## Proteins of soleus muscle from 2-month-old control mice (Tmem65 floxed, no Cre) [1-250 of 4517]

Soleus is a slow-twitch, oxidative hindlimb muscle of the mouse. These are the control littermates for a muscle-specific knockout of Tmem65, which encodes a mitochondrial inner-membrane protein that acts as a sodium–calcium exchanger exporting calcium from mitochondria. Control animals carry the floxed Tmem65 alleles but no Cre recombinase, so the gene is intact. Abundances come from isobaric-tag (TMT) labelling of whole muscle.

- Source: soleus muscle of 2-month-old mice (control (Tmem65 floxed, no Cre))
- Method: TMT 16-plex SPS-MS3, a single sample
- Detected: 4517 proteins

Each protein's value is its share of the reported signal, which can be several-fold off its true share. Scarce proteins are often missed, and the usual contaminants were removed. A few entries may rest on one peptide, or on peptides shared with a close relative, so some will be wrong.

Titin (Ttn): 14%; Plectin (Plec): 1.5%; Myosin-7 (Myh7): 1%; Obscurin (Obscn): 0.93%; Alpha-actinin-2 (Actn2): 0.92%; Creatine kinase M-type (Ckm): 0.83%; Filamin-C (Flnc): 0.81%; Myosin regulatory light chain 11 (Myl11): 0.63%; Myomesin-1 (Myom1): 0.59%; Myosin-1 (Myh1): 0.59%; ATP synthase F(1) complex subunit alpha, mitochondrial (Atp5f1a): 0.54%; Glycogen phosphorylase, muscle form (Pygm): 0.49%; Sarcoplasmic/endoplasmic reticulum calcium ATPase 1 (Atp2a1): 0.47%; Nascent polypeptide-associated complex subunit alpha, muscle-specific form (Naca): 0.45%.
Ryanodine receptor 1 (Ryr1): 0.4%; Myoglobin (Mb): 0.38%; Beta-enolase (Eno3): 0.37%; Aconitate hydratase, mitochondrial (Aco2): 0.37%; Desmin (Des): 0.36%; Troponin I, fast skeletal muscle (Tnni2): 0.35%; Fructose-bisphosphate aldolase A (Aldoa): 0.35%; Malate dehydrogenase, mitochondrial (Mdh2): 0.35%; Fibrillin-1 (Fbn1): 0.34%; Myosin regulatory light chain 2, ventricular/cardiac muscle isoform (Myl2): 0.34%; Sarcoplasmic/endoplasmic reticulum calcium ATPase 2 (Atp2a2): 0.31%; ATP synthase F(1) complex catalytic subunit beta, mitochondrial (Atp5f1b): 0.31%; Carbonic anhydrase 3 (Ca3): 0.31%; Pyruvate kinase PKM (Pkm): 0.3%.
NADH-ubiquinone oxidoreductase 75 kDa subunit, mitochondrial (Ndufs1): 0.3%; Heat shock cognate 71 kDa protein (Hspa8): 0.29%; Dystrophin (Dmd): 0.29%; Trifunctional enzyme subunit beta, mitochondrial (Hadhb): 0.29%; Collagen alpha-1(XII) chain (Col12a1): 0.29%; Trifunctional enzyme subunit alpha, mitochondrial (Hadha): 0.29%; Myomesin-3 (Myom3): 0.28%; Malate dehydrogenase, cytoplasmic (Mdh1): 0.27%; Laminin subunit alpha-2 (Lama2): 0.27%; Tropomyosin alpha-1 chain (Tpm1): 0.27%; Glyceraldehyde-3-phosphate dehydrogenase (Gapdh): 0.27%; Troponin T, fast skeletal muscle (Tnnt3): 0.27%; Myosin light chain 3 (Myl3): 0.26%; Very long-chain specific acyl-CoA dehydrogenase, mitochondrial (Acadvl): 0.26%.
ATP synthase F(1) complex subunit gamma, mitochondrial (Atp5f1c): 0.26%; Aspartate aminotransferase, mitochondrial (Got2): 0.26%; Four and a half LIM domains protein 1 (Fhl1): 0.25%; Collagen alpha-1(I) chain (Col1a1): 0.25%; Tropomyosin alpha-3 chain (Tpm3): 0.25%; MICOS complex subunit Mic60 (Immt): 0.25%; ATP synthase peripheral stalk subunit b, mitochondrial (Atp5pb): 0.25%; ATP-dependent 6-phosphofructokinase, muscle type (Pfkm): 0.25%; Vinculin (Vcl): 0.25%; Isocitrate dehydrogenase [NAD] subunit alpha, mitochondrial (Idh3a): 0.25%; Myotilin (Myot): 0.25%; Annexin A6 (Anxa6): 0.24%; Myosin light chain 6B (Myl6b): 0.24%; Long-chain specific acyl-CoA dehydrogenase, mitochondrial (Acadl): 0.24%.
Citrate synthase, mitochondrial (Cs): 0.23%; Prelamin-A/C (Lmna): 0.23%; Troponin I, slow skeletal muscle (Tnni1): 0.23%; Succinate--CoA ligase [ADP-forming] subunit beta, mitochondrial (Sucla2): 0.23%; LIM domain-binding protein 3 (Ldb3): 0.23%; Creatine kinase S-type, mitochondrial (Ckmt2): 0.22%; Perilipin-4 (Plin4): 0.22%; Cytoplasmic dynein 1 heavy chain 1 (Dync1h1): 0.22%; Fatty acid-binding protein, heart (Fabp3): 0.22%; Nebulin-related-anchoring protein (Nrap): 0.22%; Alpha-crystallin B chain (Cryab): 0.21%; UTP--glucose-1-phosphate uridylyltransferase (Ugp2): 0.21%; Cytochrome c oxidase subunit 4 isoform 1, mitochondrial (Cox4i1): 0.21%; Phosphoglucomutase-1 (Pgm1): 0.21%.
Serotransferrin (Tf): 0.2%; Myosin light chain 1/3, skeletal muscle isoform (Myl1): 0.2%; Succinate dehydrogenase [ubiquinone] flavoprotein subunit, mitochondrial (Sdha): 0.2%; 2-oxoglutarate dehydrogenase complex component E1 (Ogdh): 0.2%; Elongation factor 2 (Eef2): 0.2%; 60 kDa heat shock protein, mitochondrial (Hspd1): 0.19%; Isocitrate dehydrogenase [NADP], mitochondrial (Idh2): 0.19%; 3-ketoacyl-CoA thiolase, mitochondrial (Acaa2): 0.19%; Sarcalumenin (Srl): 0.19%; Electron transfer flavoprotein-ubiquinone oxidoreductase, mitochondrial (Etfdh): 0.19%; Cytochrome b-c1 complex subunit 2, mitochondrial (Uqcrc2): 0.19%; Phosphoglycerate mutase 2 (Pgam2): 0.19%; Acetyl-CoA acetyltransferase, mitochondrial (Acat1): 0.19%; Stress-70 protein, mitochondrial (Hspa9): 0.19%.
Actin, alpha skeletal muscle (Acta1): 0.19%; Fumarate hydratase, mitochondrial (Fh): 0.19%; Hemoglobin subunit alpha (Hba): 0.19%; Laminin subunit gamma-1 (Lamc1): 0.18%; Triadin (Trdn): 0.18%; NADH dehydrogenase [ubiquinone] flavoprotein 1, mitochondrial (Ndufv1): 0.18%; Triosephosphate isomerase (Tpi1): 0.18%; Elongation factor 1-alpha 2 (Eef1a2): 0.18%; Alpha-actinin-3 (Actn3): 0.18%; Troponin T, slow skeletal muscle (Tnnt1): 0.18%; Long-chain-fatty-acid--CoA ligase 1 (Acsl1): 0.18%; Protein disulfide-isomerase (P4hb): 0.17%; Dihydrolipoyl dehydrogenase, mitochondrial (Dld): 0.17%; L-lactate dehydrogenase B chain (Ldhb): 0.17%.
Aspartate aminotransferase, cytoplasmic (Got1): 0.17%; Phosphoglycerate kinase 1 (Pgk1): 0.17%; Kelch-like protein 41 (Klhl41): 0.17%; Spectrin alpha chain, non-erythrocytic 1 (Sptan1): 0.17%; Myozenin-2 (Myoz2): 0.17%; Myosin-9 (Myh9): 0.17%; Succinate--CoA ligase [ADP/GDP-forming] subunit alpha, mitochondrial (Suclg1): 0.16%; Alpha-enolase (Eno1): 0.16%; Elongation factor Tu, mitochondrial (Tufm): 0.16%; NADH dehydrogenase [ubiquinone] 1 alpha subcomplex subunit 9, mitochondrial (Ndufa9): 0.16%; Transitional endoplasmic reticulum ATPase (Vcp): 0.16%; Cardiomyopathy-associated protein 5 (Cmya5): 0.15%; Synaptopodin-2 (Synpo2): 0.15%; Solute carrier family 25 member 3 (Slc25a3): 0.15%.
Succinate dehydrogenase [ubiquinone] iron-sulfur subunit, mitochondrial (Sdhb): 0.15%; Parkinson disease protein 7 homolog (Park7): 0.15%; ADP/ATP translocase 1 (Slc25a4): 0.15%; Laminin subunit beta-1 (Lamb1): 0.15%; Electron transfer flavoprotein subunit alpha, mitochondrial (Etfa): 0.15%; Dihydrolipoyllysine-residue acetyltransferase component of pyruvate dehydrogenase complex, mitochondrial (Dlat): 0.15%; Hexokinase-2 (Hk2): 0.15%; Spectrin beta chain, non-erythrocytic 1 (Sptbn1): 0.14%; Myosin-8 (Myh8): 0.14%; Pyruvate dehydrogenase E1 component subunit alpha, somatic form, mitochondrial (Pdha1): 0.14%; Histone-lysine N-methyltransferase Smyd1 (Smyd1): 0.14%; Carnitine O-acetyltransferase (Crat): 0.14%; Adenylate kinase isoenzyme 1 (Ak1): 0.14%; Basement membrane-specific heparan sulfate proteoglycan core protein (Hspg2): 0.14%.
Collagen alpha-2(I) chain (Col1a2): 0.14%; Tripartite motif-containing protein 72 (Trim72): 0.14%; Catalase (Cat): 0.14%; Stress-induced-phosphoprotein 1 (Stip1): 0.14%; 14-3-3 protein epsilon (Ywhae): 0.13%; Tropomyosin beta chain (Tpm2): 0.13%; Aldo-keto reductase family 1 member B1 (Akr1b1): 0.13%; Heat shock 70 kDa protein 4 (Hspa4): 0.13%; Puromycin-sensitive aminopeptidase (Npepps): 0.13%; Complement C3 (C3): 0.13%; Cytochrome c oxidase subunit NDUFA4 (Ndufa4): 0.13%; Clathrin heavy chain 1 (Cltc): 0.13%; Succinyl-CoA:3-ketoacid coenzyme A transferase 1, mitochondrial (Oxct1): 0.13%; NADH dehydrogenase [ubiquinone] 1 alpha subcomplex subunit 2 (Ndufa2): 0.13%.
Enoyl-CoA delta isomerase 1, mitochondrial (Eci1): 0.13%; Laminin subunit beta-2 (Lamb2): 0.13%; Leucine-rich PPR motif-containing protein, mitochondrial (Lrpprc): 0.13%; L-lactate dehydrogenase A chain (Ldha): 0.13%; Microtubule-associated protein 4 (Map4): 0.13%; Heat shock protein HSP 90-beta (Hsp90ab1): 0.12%; Non-selective voltage-gated ion channel VDAC1 (Vdac1): 0.12%; ATP synthase peripheral stalk subunit OSCP, mitochondrial (Atp5po): 0.12%; Pregnancy zone protein (Pzp): 0.12%; Carnitine O-palmitoyltransferase 1, muscle isoform (Cpt1b): 0.12%; Cytochrome b-c1 complex subunit Rieske, mitochondrial (Uqcrfs1): 0.12%; Ankyrin repeat domain-containing protein 2 (Ankrd2): 0.12%; Isovaleryl-CoA dehydrogenase, mitochondrial (Ivd): 0.12%; Glutamine amidotransferase-like class 1 domain-containing protein 3, mitochondrial (Gatd3): 0.12%.
10 kDa heat shock protein, mitochondrial (Hspe1): 0.12%; Elongation factor 1-gamma (Eef1g): 0.12%; Endoplasmic reticulum chaperone BiP (Hspa5): 0.12%; BAG family molecular chaperone regulator 3 (Bag3): 0.12%; Synaptopodin 2-like protein (Synpo2l): 0.12%; Myosin-11 (Myh11): 0.12%; Xin actin-binding repeat-containing protein 1 (Xirp1): 0.12%; Spectrin beta chain, erythrocytic (Sptb): 0.12%; Electron transfer flavoprotein subunit beta (Etfb): 0.12%; Atypical kinase COQ8A, mitochondrial (Coq8a): 0.12%; Carnitine O-palmitoyltransferase 2, mitochondrial (Cpt2): 0.11%; Myozenin-1 (Myoz1): 0.11%; Collagen alpha-2(VI) chain (Col6a2): 0.11%; LIM and cysteine-rich domains protein 1 (Lmcd1): 0.11%.
ATP synthase peripheral stalk subunit d, mitochondrial (Atp5pd): 0.11%; Hemopexin (Hpx): 0.11%; NADH dehydrogenase [ubiquinone] iron-sulfur protein 3, mitochondrial (Ndufs3): 0.11%; Delta(3,5)-Delta(2,4)-dienoyl-CoA isomerase, mitochondrial (Ech1): 0.11%; Calreticulin (Calr): 0.11%; Cytochrome c oxidase subunit 6B1 (Cox6b1): 0.11%; Cytochrome b-c1 complex subunit 1, mitochondrial (Uqcrc1): 0.11%; Ribosome-binding protein 1 (Rrbp1): 0.11%; Medium-chain specific acyl-CoA dehydrogenase, mitochondrial (Acadm): 0.11%; Decorin (Dcn): 0.11%; Superoxide dismutase [Mn], mitochondrial (Sod2): 0.11%; Sodium/potassium-transporting ATPase subunit alpha-2 (Atp1a2): 0.11%; Annexin A2 (Anxa2): 0.1%; Pyruvate dehydrogenase E1 component subunit beta, mitochondrial (Pdhb): 0.1%.
Protein phosphatase 1 regulatory subunit 12B (Ppp1r12b): 0.1%; Electrogenic aspartate/glutamate antiporter SLC25A12, mitochondrial (Slc25a12): 0.1%; Endoplasmin (Hsp90b1): 0.1%; Methylmalonate-semialdehyde/malonate-semialdehyde dehydrogenase [acylating], mitochondrial (Aldh6a1): 0.1%; Protein NipSnap homolog 2 (Nipsnap2): 0.1%; Vimentin (Vim): 0.1%; Annexin A5 (Anxa5): 0.1%; Nucleolin (Ncl): 0.1%; Tubulin polymerization-promoting protein family member 3 (Tppp3): 0.1%; Striated muscle-specific serine/threonine-protein kinase (Speg): 0.1%; Bifunctional glutamate/proline--tRNA ligase (Eprs1): 0.1%; Hydroxyacyl-coenzyme A dehydrogenase, mitochondrial (Hadh): 0.1%; Apolipoprotein A-I (Apoa1): 0.098%; WD repeat-containing protein 1 (Wdr1): 0.097%.
Glucose-6-phosphate isomerase (Gpi): 0.097%; von Willebrand factor A domain-containing protein 8 (Vwa8): 0.097%; PDZ and LIM domain protein 1 (Pdlim1): 0.096%; Heat shock protein beta-1 (Hspb1): 0.096%; Isocitrate dehydrogenase [NAD] subunit gamma 1, mitochondrial (Idh3g): 0.095%; CAP-Gly domain-containing linker protein 1 (Clip1): 0.095%; Biglycan (Bgn): 0.094%; Filamin-A (Flna): 0.094%; Enoyl-CoA hydratase, mitochondrial (Echs1): 0.094%; Superoxide dismutase [Cu-Zn] (Sod1): 0.093%; Pyruvate dehydrogenase protein X component, mitochondrial (Pdhx): 0.093%; MICOS complex subunit Mic19 (Chchd3): 0.093%; Collagen alpha-1(VI) chain (Col6a1): 0.092%; NADH dehydrogenase [ubiquinone] 1 alpha subcomplex subunit 7 (Ndufa7): 0.092%.
Myosin-4 (Myh4): 0.092%; Non-selective voltage-gated ion channel VDAC3 (Vdac3): 0.091%; Peroxiredoxin-1 (Prdx1): 0.091%; Fatty acid-binding protein, adipocyte (Fabp4): 0.09%; Glycerol-3-phosphate dehydrogenase [NAD(+)], cytoplasmic (Gpd1): 0.09%; Small ribosomal subunit protein eS1 (Rps3a): 0.089%; Synemin (Synm): 0.089%; Caveolae-associated protein 1 (Cavin1): 0.088%; Delta-1-pyrroline-5-carboxylate dehydrogenase, mitochondrial (Aldh4a1): 0.088%; NADH dehydrogenase [ubiquinone] 1 alpha subcomplex subunit 10, mitochondrial (Ndufa10): 0.087%; Prohibitin-2 (Phb2): 0.087%; Radixin (Rdx): 0.086%; 14-3-3 protein gamma (Ywhag): 0.086%; MICOS complex subunit Mic27 (Apool): 0.084%.
NADH dehydrogenase [ubiquinone] 1 alpha subcomplex subunit 8 (Ndufa8): 0.083%; Myosin-binding protein C, fast-type (Mybpc2): 0.082%; Periostin (Postn): 0.081%; Myopalladin (Mypn): 0.081%; NADH dehydrogenase [ubiquinone] 1 alpha subcomplex subunit 6 (Ndufa6): 0.081%; Prolargin (Prelp): 0.081%; Heterogeneous nuclear ribonucleoprotein U (Hnrnpu): 0.08%; Talin-1 (Tln1): 0.08%; Short-chain specific acyl-CoA dehydrogenase, mitochondrial (Acads): 0.08%; Apoptosis-inducing factor 1, mitochondrial (Aifm1): 0.08%; Eukaryotic translation initiation factor 3 subunit A (Eif3a): 0.08%; Voltage-dependent calcium channel subunit alpha-2/delta-1 (Cacna2d1): 0.079%; Myc box-dependent-interacting protein 1 (Bin1): 0.079%; Protein disulfide-isomerase A3 (Pdia3): 0.079%.
Cytosolic 5'-nucleotidase 3A (Nt5c3a): 0.079%; NADH dehydrogenase [ubiquinone] iron-sulfur protein 2, mitochondrial (Ndufs2): 0.078%; Protein-glutamine gamma-glutamyltransferase 2 (Tgm2): 0.078%; Galectin-1 (Lgals1): 0.078%; T-complex protein 1 subunit theta (Cct8): 0.078%; Protein unc-45 homolog B (Unc45b): 0.077%; Smoothelin-like protein 1 (Smtnl1): 0.077%; Moesin (Msn): 0.077%; Nidogen-1 (Nid1): 0.076%; Junctophilin-2 (Jph2): 0.076%; Peroxisomal acyl-coenzyme A oxidase 1 (Acox1): 0.076%; NADH dehydrogenase [ubiquinone] iron-sulfur protein 7, mitochondrial (Ndufs7): 0.075%.

Giant sarcomeric proteins (titin, obscurin, plectin) and the slow myosin heavy chain Myosin-7 lead the list, together with creatine kinase M-type, myoglobin and ATP synthase subunits, as expected for an oxidative, slow-fibre muscle. Fast-fibre markers such as Myosin-1 and fast troponin I are also well represented, reflecting the mixed fibre types of mouse soleus.